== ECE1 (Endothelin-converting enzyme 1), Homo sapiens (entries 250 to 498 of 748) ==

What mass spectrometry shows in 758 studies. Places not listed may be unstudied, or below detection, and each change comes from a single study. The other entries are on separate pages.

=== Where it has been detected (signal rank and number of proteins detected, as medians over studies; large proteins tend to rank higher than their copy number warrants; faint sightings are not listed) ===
  BT-474 cells | no. 2400 of 5600 (3 studies, 1300 to 3900)
  AC16 cells (Homo sapiens with Severe acute respiratory syndrome coronavirus 2) | no. 2100 of 4400 (1 study)
  cervical squamous cell carcinoma cells | no. 2500 of 6300 (1 study)
  cardiac organoids | no. 2300 of 5200 (2 studies, 2100 to 2600)
  A549 cells (Homo sapiens with Severe acute respiratory syndrome coronavirus 2) | no. 2000 of 4100 (4 studies, 420 to 2700)
  PSN1 cells | no. 3000 of 8900 (1 study)
  blood neutrophils | no. 1700 of 2800 (2 studies, 1400 to 2000)
  dental pulp stem cells | no. 2100 of 4400 (1 study)
  COR-L24 cells | no. 3000 of 8500 (1 study)
  bronchial epithelial cells (Homo sapiens with Severe acute respiratory syndrome coronavirus 2) | no. 2400 of 5400 (1 study)
  neural progenitor cells | no. 2300 of 4900 (2 studies, 430 to 4100)
  MKN45 cells | no. 1600 of 2400 (1 study)
  A549 cells | no. 2600 of 6400 (22 studies, middle half 2200 to 3100)
  HCT116 cells | no. 2700 of 6700 (19 studies, middle half 1600 to 3300)
  OVCAR-3 cells | no. 3100 of 8700 (2 studies, 2200 to 4000)
  lung | no. 2900 of 7300 (4 studies, 2400 to 3300)
  LS180 cells | no. 3500 of 11000 (1 study)
  RD cells | no. 3000 of 7700 (2 studies, 1600 to 4300)
  induced pluripotent stem cells | no. 3000 of 7800 (11 studies, middle half 2600 to 3800)
  skeletal muscle fibers | no. 1900 of 3200 (1 study)
  OV231 cells | no. 2900 of 7200 (1 study)
  synovial fibroblasts | no. 2200 of 4100 (2 studies, 1400 to 3000)
  PC-3 cells | no. 2800 of 6900 (7 studies, 920 to 4300)
  HSC-6 cells | no. 2000 of 3200 (1 study)
  MM.1S cells | no. 2700 of 6100 (4 studies, 2400 to 4300)
  embryonic stem cells | no. 3300 of 9000 (3 studies, 3300 to 3900)
  A375 cells | no. 2700 of 6200 (10 studies, middle half 2300 to 3400)
  liver spheroids | no. 2700 of 5900 (1 study)
  Caco-2 cells | no. 2700 of 6000 (4 studies, 1300 to 4500)
  AC16 cells | no. 2800 of 6500 (2 studies, 2100 to 3600)
  iPSC-derived podocytes | no. 2100 of 3400 (1 study)
  HT-29 cells | no. 3200 of 8300 (4 studies, 1600 to 4500)
  KM12L4a cells | no. 2700 of 5600 (1 study)
  SW480 cells | no. 3100 of 7400 (6 studies, 2100 to 4900)
  iPSC-derived midbrain progenitor cells | no. 2900 of 6700 (1 study)
  colon | no. 2700 of 5800 (2 studies, 2300 to 3100)
  SK-OV-3 cells | no. 2400 of 4400 (4 studies, 1800 to 2900)
  luminal progenitor cells | no. 2700 of 5800 (1 study)
  bronchial epithelial cells (Homo sapiens with Severe acute respiratory syndrome-related coronavirus) | no. 2600 of 5400 (1 study)
  HEK293T cells | no. 3000 of 7100 (21 studies, middle half 2300 to 4200)
  MEG-01 cells | no. 3100 of 7300 (2 studies, 2600 to 3600)
  cancer cell lines | no. 3000 of 6900 (2 studies, 1400 to 4600)
  BeWo b30 cells | no. 2300 of 4000 (1 study)
  aortic valve | no. 2300 of 3800 (1 study)
  HCCLM3 cells | no. 2800 of 5800 (1 study)
  muscle-tendon tissue | no. 2000 of 3000 (1 study)
  Flp-In 293 cells | no. 3200 of 7700 (1 study)
  iPSC-derived macrophages | no. 3500 of 9100 (1 study)
  HGEK-16 gingival keratinocytes (Homo sapiens with Aggregatibacter actinomycetemcomitans) | no. 2100 of 3300 (1 study)
  thyroid gland | no. 2400 of 4100 (2 studies, 2100 to 2700)
  right atrium | no. 2700 of 5200 (2 studies)
  AMO-1 cells | no. 2700 of 5300 (1 study)
  left atrium | no. 2700 of 5300 (1 study)
  T-ALL cells | no. 3200 of 7500 (1 study)
  head and neck squamous cell carcinoma tumor | no. 3600 of 9200 (1 study)
  pancreatic tumor | no. 3400 of 8200 (2 studies, 3300 to 3400)
  neural stem cells | no. 3400 of 8400 (2 studies, 2200 to 4600)
  A549 cells (Homo sapiens with Influenza A virus) | no. 3100 of 7100 (4 studies, 2800 to 4800)
  esophagus | no. 2300 of 3800 (2 studies, 820 to 3800)
  SK-N-BE(2) cells | no. 3100 of 6800 (2 studies, 2800 to 3400)
  SCC-25 cells | no. 2100 of 3300 (1 study)
  SD-1 cells | no. 2800 of 5700 (1 study)
  LS1034 cells | no. 3300 of 7900 (1 study)
  A549 cells (Homo sapiens with Influenza B virus) | no. 2700 of 5300 (1 study)
  hepatic progenitor cells | no. 2200 of 3400 (1 study)
  HGEK-16 gingival keratinocytes (Homo sapiens with Aggregatibacter aphrophilus) | no. 2200 of 3300 (1 study)
  MO3.13 cells | no. 2100 of 3200 (1 study)
  testis | no. 2900 of 5700 (1 study)
  UT-7 cells | no. 2900 of 5900 (1 study)
  cultured breast cell line | no. 3200 of 6900 (1 study)
  Huh7 xenograft tumor (Homo sapiens with Mus musculus) | no. 2500 of 4400 (1 study)
  paraganglioma | no. 2200 of 3500 (1 study)
  A549 cells (Homo sapiens with Human adenovirus C serotype 5) | no. 2900 of 5600 (1 study)
  Hep3B2.1-7 cells | no. 3100 of 6600 (1 study)
  IGROV1 cells | no. 2800 of 5200 (1 study)
  3D bone model | no. 2200 of 3300 (1 study)
  A673 cells | no. 3100 of 6300 (1 study)
  A1847 cells | no. 2600 of 4400 (1 study)
  RCC4 cells | no. 3100 of 6300 (1 study)
  hepatocyte spheroids | no. 2200 of 3200 (1 study)
  EGI-1 cells | no. 3000 of 5800 (1 study)
  pancreatic neuroendocrine neoplasm | no. 3300 of 7000 (1 study)
  A549-ACE2 cells (Homo sapiens with Severe acute respiratory syndrome-related coronavirus) | no. 3000 of 5700 (1 study)
  bone marrow mesenchymal stromal cells | no. 2700 of 4800 (2 studies, 2200 to 3300)
  olfactory mucosa | no. 2300 of 3300 (1 study)
  CHME3 cells | no. 2400 of 3800 (1 study)
  SK-N-BE(2)-C cells | no. 2700 of 4700 (1 study)
  hepatocytes | no. 2800 of 5200 (2 studies, 2800 to 2900)
  choroid plexus organoids | no. 3200 of 6300 (1 study)
  KURAMOCHI cells | no. 2800 of 5100 (1 study)
  A431 cells | no. 3600 of 8000 (2 studies, 3400 to 3700)
  iPSC-derived neural cells | no. 3600 of 8300 (1 study)
  OE33 cells | no. 3000 of 5500 (1 study)
  SCC13 cells | no. 2700 of 4400 (1 study)
  stem cell-derived cardiomyocyte aggregates | no. 2500 of 4000 (1 study)
  exocrine pancreas | no. 3300 of 6700 (1 study)
  HMy2.C1R cells | no. 3600 of 7700 (1 study)
  RKO cells | no. 3500 of 7300 (3 studies, 3500 to 4200)
  VL-17A cells | no. 3200 of 6100 (1 study)
  HEK293 cells | no. 3500 of 7300 (20 studies, middle half 2800 to 4000)
  colon mucosa | no. 2700 of 4200 (1 study)
  CuFi-5 cells | no. 2500 of 3700 (1 study)
  myocardium | no. 3200 of 6000 (1 study)
  subcutaneous adipose tissue | no. 2600 of 3900 (3 studies, 1100 to 3700)
  LM3 cells | no. 3000 of 5300 (1 study)
  HepG2 cells | no. 3300 of 6400 (16 studies, middle half 2200 to 4200)
  TT cells | no. 3700 of 8100 (1 study)
  neuroblastoma cells | no. 2600 of 3800 (1 study)
  MelJuSo cells | no. 3400 of 6700 (1 study)
  colorectal cancer organoids | no. 3300 of 6300 (2 studies, 3100 to 3500)
  lung tumor | no. 3100 of 5700 (4 studies, 1900 to 4400)
  mature monocyte-derived dendritic cells (Homo sapiens with human herpesvirus 2) | no. 2600 of 3800 (1 study)
  DLD-1 cells | no. 4000 of 8900 (3 studies, 2200 to 4100)
  skull | no. 3000 of 5100 (1 study)
  iPSC-derived dopaminergic neurons | no. 4000 of 8800 (1 study)
  MCF10A cells | no. 3400 of 6500 (2 studies, 2500 to 4300)
  KM12SM cells | no. 3500 of 6700 (1 study)
  MDA-MB-468 cells | no. 3500 of 6700 (3 studies, 2600 to 4100)
  HAP1 cells | no. 3700 of 7200 (8 studies, middle half 3300 to 4300)
  T-REx-293 cells | no. 4100 of 8900 (1 study)
  liver | no. 3100 of 4900 (7 studies, 1800 to 4200)
  K562 cells | no. 3700 of 7000 (3 studies, 2800 to 4500)
  iPSC-derived neurons | no. 3800 of 7400 (2 studies, 3000 to 4600)
  CaOV3 cells | no. 3100 of 5000 (1 study)
  NCI-H929 cells | no. 4100 of 8500 (1 study)
  HEL92.1.7 cells | no. 3400 of 5800 (1 study)
  nasal epithelium ALI culture (Homo sapiens with Severe acute respiratory syndrome coronavirus 2) | no. 2900 of 4300 (1 study)
  OVSAHO cells | no. 3200 of 5000 (1 study)
  breast | no. 3600 of 6600 (2 studies, 3600 to 3700)
  pancreatic islets | no. 3800 of 6900 (1 study)
  high-grade glioma | no. 3100 of 4600 (1 study)
  NCI-H2030 cells | no. 3400 of 5600 (2 studies, 3400 to 3500)
  MD55A3 cells | no. 4100 of 7700 (1 study)
  colorectal tumor | no. 4200 of 8000 (2 studies, 3500 to 4800)
  HEK293 Flp-In cells | no. 4300 of 8400 (1 study)
  GSC456 glioblastoma stem cells | no. 3900 of 7000 (1 study)
  midbrain organoids | no. 3700 of 6300 (1 study)
  left ventricle | no. 3300 of 5000 (1 study)
  Ishikawa cells | no. 3500 of 5400 (2 studies, 2500 to 4400)
  MAST109 cells | no. 4400 of 8700 (1 study)
  HaCaT cells | no. 4300 of 8400 (3 studies, 4100 to 6200)
  intestinal epithelial cell monolayers | no. 3500 of 5500 (1 study)
  Mast97 cells | no. 4400 of 8700 (1 study)
  vertebra | no. 3600 of 5700 (1 study)
  KBM-7 cells | no. 4100 of 7500 (1 study)
  colon goblet cells | no. 3900 of 6800 (1 study)
  pelvis | no. 3600 of 5400 (1 study)
  vertebra bone marrow | no. 3600 of 5400 (1 study)
  A375R cells | no. 3600 of 5600 (1 study)
  pelvis bone marrow | no. 3600 of 5500 (1 study)
  stem cell-derived cerebral organoids | no. 3600 of 5600 (1 study)
  THP-1 macrophages | no. 3600 of 5500 (1 study)
  SW620 cells | no. 4000 of 6800 (3 studies, 3500 to 4500)
  cerebral organoids | no. 3600 of 5400 (2 studies, 2200 to 5000)
  KM12C cells | no. 4100 of 6800 (1 study)
  ovarian tumor | no. 4200 of 7300 (3 studies, 3900 to 5100)
  SK-N-BE(2) cells (Homo sapiens with Human alphaherpesvirus 3) | no. 3700 of 5600 (1 study)
  melanoma | no. 4300 of 7300 (1 study)
  transplanted colon organoids | no. 4100 of 6700 (1 study)
  thoracic aorta | no. 4100 of 6800 (1 study)
  HEK293T cells (Homo sapiens with Severe acute respiratory syndrome coronavirus 2) | no. 3600 of 5200 (1 study)
  MOLT-4 cells | no. 4000 of 6100 (1 study)
  interventricular septum | no. 3700 of 5400 (1 study)
  urothelial cells | no. 4400 of 7500 (1 study)
  OV81.2 cells | no. 4300 of 7200 (1 study)
  U937 cells | no. 4000 of 6100 (2 studies, 2900 to 5100)
  induced neurons | no. 4600 of 8000 (2 studies, 4100 to 5100)
  HEL cells | no. 3800 of 5500 (1 study)
  liver metastasis | no. 4300 of 7000 (1 study)
  kidney cortex | no. 4000 of 6200 (1 study)
  cultured adipocytes | no. 4000 of 6000 (1 study)
  Jurkat cells | no. 4500 of 7700 (5 studies, 4400 to 6300)
  SK-MEL-147 cells | no. 4600 of 8000 (1 study)
  WM239A cells | no. 4400 of 7200 (1 study)
  MEL202 R625G-DEG cells | no. 4600 of 7900 (1 study)
  exocrine pancreas parenchyma | no. 4000 of 5900 (1 study)
  urothelial cells (Homo sapiens with BK polyomavirus) | no. 4500 of 7500 (1 study)
  SW1463 cells | no. 4800 of 8600 (1 study)
  Ramos cells | no. 4300 of 6800 (1 study)
  NB1 cells | no. 4800 of 8300 (2 studies, 4400 to 5200)
  TEX cells | no. 4300 of 6800 (1 study)
  germinal vesicle oocytes | no. 4100 of 6000 (1 study)
  QBI-293 cells | no. 4400 of 7000 (1 study)
  LNCaP cells | no. 4200 of 6400 (2 studies, 2400 to 6100)
  KCNR cells | no. 5000 of 8700 (1 study)
  kidney | no. 4300 of 6400 (1 study)
  prostate cancer cells | no. 4900 of 8400 (2 studies, 4600 to 5300)
  SK-MEL-2 cells | no. 4400 of 6600 (1 study)
  pancreas | no. 4400 of 6400 (2 studies, 4300 to 4400)
  enteroids | no. 4300 of 6300 (1 study)
  fibroblasts (Homo sapiens with human cytomegalovirus) | no. 4400 of 6600 (1 study)
  HFFF2 cells (Homo sapiens with Human betaherpesvirus 5) | no. 4600 of 6800 (1 study)
  HaCaT cells (Homo sapiens with Human alphaherpesvirus 1) | no. 4500 of 6600 (1 study)
  lymphoma cell lines | no. 5600 of 9100 (1 study)
  JJN-3 cells | no. 5600 of 8400 (1 study)

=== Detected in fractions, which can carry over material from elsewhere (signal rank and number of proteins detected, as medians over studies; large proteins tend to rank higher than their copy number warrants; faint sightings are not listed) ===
  MIA PaCa-2 cells, cell surface | no. 12 of 1300 (1 study)
  HFFF-TERT fibroblasts, cell surface | no. 34 of 1900 (2 studies, 19 to 50)
  pancreatic stellate cells, cell surface | no. 43 of 1800 (1 study)
  PANC-1 cells, cell surface | no. 47 of 1400 (1 study)
  plasma cells, cell surface | no. 100 of 3500 (1 study)
  B cells, cell surface (Homo sapiens with Human gammaherpesvirus 4) | no. 36 of 410 (1 study)
  MT-2 cells, extracellular vesicles (Homo sapiens with human T-lymphotropic virus 1) | no. 66 of 570 (1 study)
  PANC-1 cells, extracellular vesicles | no. 140 of 2500 (1 study)
  MRC-5 cells, membranes | no. 160 of 2800 (1 study)
  HaCaT cells, cell surface | no. 98 of 1100 (1 study)
  OVCAR-8 cells, cell surface | no. 110 of 1300 (1 study)
  MDA-MB-231 cells, cell surface | no. 41 of 170 (1 study)
  trophectoderm stem cells, cell surface | no. 100 of 1000 (1 study)
  A549 cells, early endosomes (Homo sapiens with Influenza A virus) | no. 280 of 7400 (1 study)
  PNT2 cells, membranes | no. 220 of 3000 (1 study)
  B cells, cell surface | no. 82 of 380 (1 study)
  myoblasts, membranes | no. 230 of 3000 (1 study)
  ARH-77 cells, cell surface | no. 220 of 2500 (1 study)
  trophectoderm stem cells, extracellular vesicles | no. 220 of 2300 (1 study)
  fibroblasts, organelles (Homo sapiens with Murine respirovirus) | no. 380 of 6700 (1 study)
  A549 cells, late endosomes (Homo sapiens with Influenza A virus) | no. 410 of 7200 (1 study)
  fibroblasts, organelles | no. 390 of 6700 (1 study)
  iPSC-derived astrocytes, extracellular vesicles (Homo sapiens with JC polyomavirus) | no. 290 of 3600 (1 study)
  kidney organoids, cell surface | no. 92 of 350 (1 study)
  THP-1 cells, cell surface | no. 120 of 540 (1 study)
  cardiac progenitor cells, extracellular vesicles | no. 190 of 1300 (1 study)
  HEK293T cells, REEP5-positive ER membrane vesicles | no. 330 of 3700 (1 study)
  SK-N-BE(2)-C cells, plasma membrane | no. 400 of 4900 (1 study)
  endothelial cells, extracellular vesicles | no. 200 of 1100 (1 study)
  PANC-1 cells, culture medium | no. 220 of 1400 (2 studies, 150 to 300)
  IMR-90 cells, lysosomes | no. 220 of 1300 (1 study)
  pancreatic cancer cell lines, cell surface | no. 360 of 3600 (1 study)
  HEK293T cells, microsomes | no. 480 of 6400 (1 study)
  HepG2 cells, mitochondria | no. 260 of 1700 (1 study)
  iPSC-derived astrocytes, extracellular vesicles | no. 380 of 3600 (1 study)
  T128 cells, cell surface | no. 340 of 2800 (1 study)
  trophectoderm stem cells, nanovesicles | no. 320 of 2100 (1 study)
  MM.1S cells, cell surface | no. 390 of 2900 (1 study)
  NBL-S cells, plasma membrane | no. 510 of 4800 (1 study)
  EBV B lymphoblastoid cells, cell surface | no. 400 of 2700 (1 study)
  MDA-MB-231 cells, extracellular vesicles | no. 360 of 2100 (1 study)
  HEK293T cells, extracellular vesicles | no. 490 of 3400 (2 studies, 88 to 880)
  HEK293T cells, SEC61b-positive ER membrane vesicles | no. 350 of 1700 (1 study)
  Caco-2 cells, membranes | no. 450 of 2600 (1 study)
  HF-TERT fibroblasts, cell surface (Homo sapiens with human cytomegalovirus) | no. 360 of 1700 (1 study)
  N/TERT keratinocytes, cell surface | no. 490 of 2800 (1 study)
  rhabdomyosarcoma cells, membranes | no. 630 of 4500 (1 study)
  NB-EBC1 cells, plasma membrane | no. 690 of 5000 (1 study)
  MIA PaCa-2 cells, culture medium | no. 420 of 1900 (2 studies, 96 to 740)
  HUVEC, extracellular matrix deposit | no. 410 of 1700 (1 study)
  lung adenocarcinoma cell lines, membranes | no. 470 of 2200 (1 study)
  glioblastoma cells, mitochondria-associated membranes | no. 920 of 7500 (1 study)
  SK-N-AS cells, plasma membrane | no. 730 of 4400 (1 study)
  umbilical vein endothelial cells, mitochondria | no. 610 of 2900 (1 study)